SOT16 – Cytosolic sulfotransferase 16, Arabidopsis thaliana

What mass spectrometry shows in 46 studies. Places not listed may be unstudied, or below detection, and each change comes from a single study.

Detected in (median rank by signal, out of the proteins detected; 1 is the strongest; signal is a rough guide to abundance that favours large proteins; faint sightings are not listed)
root: no. 960 of 5700 (6 studies, 680 to 1500)
whole plant: no. 1200 of 4600 (5 studies, 710 to 2000)
leaf epidermis: no. 1100 of 3700 (1 study)
seedling: no. 1200 of 4000 (17 studies, middle half 760 to 1500)
leaf epidermis (Arabidopsis thaliana with Fusarium graminearum): no. 1300 of 3600 (1 study)
leaf: no. 1200 of 3000 (9 studies, middle half 1100 to 1600)
shoot: no. 1600 of 4400 (5 studies, 990 to 2000)
rosette: no. 1800 of 3100 (4 studies, 460 to 2400)

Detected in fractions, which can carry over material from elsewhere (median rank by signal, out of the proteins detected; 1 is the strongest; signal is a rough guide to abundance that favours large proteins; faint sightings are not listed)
cotyledon, soluble fraction: no. 500 of 1800 (1 study)
chloroplasts: no. 750 of 3700 (1 study)

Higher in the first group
8 h high light vs normal light, in leaves of 5-week-old Arabidopsis thaliana Col-0 plants: 1.7× (n=4)
48 h vs 26 h after imbibition, in seeds of Arabidopsis thaliana Col-0: 6.7× (n=3)
flg22 (3 h) vs untreated, in 10-day-old Arabidopsis thaliana Col-0 seedlings grown in liquid culture: 2.4× (n=4)
flg22 (16 h) vs untreated, in 10-day-old Arabidopsis thaliana Col-0 seedlings grown in liquid culture: 3.1× (n=3)
150 mM NaCl for 2 days vs untreated, in Col-0, in seedlings of Arabidopsis thaliana Col-0: 1.6× (n=3)
proUBQ10::sfGFP-MfnG (OMY-producing) vs wild type, in shoots of 14-day-old Arabidopsis thaliana seedlings grown on MS Gelzan plates: 1.7× (n=3)
nitrogen starvation vs control with nitrogen, in Arabidopsis thaliana Col-0 plants: 1.7× (n=4)

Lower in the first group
carbon starvation vs control with carbon, in atg5 knockout, in Arabidopsis thaliana plants: 1.6× (n=4)
carbon starvation vs control with carbon, in atg7 knockout, in Arabidopsis thaliana plants: 1.5× (n=4)

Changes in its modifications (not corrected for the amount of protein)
K109 ubiquitination (K-ε-GG) (Q9C9D0): dexamethasone (10 µM, 6 h, VND7 induction) vs mock, in VND7-VP16-GR line, in 10-day-old Arabidopsis thaliana seedlings: 2.1× lower (n=4)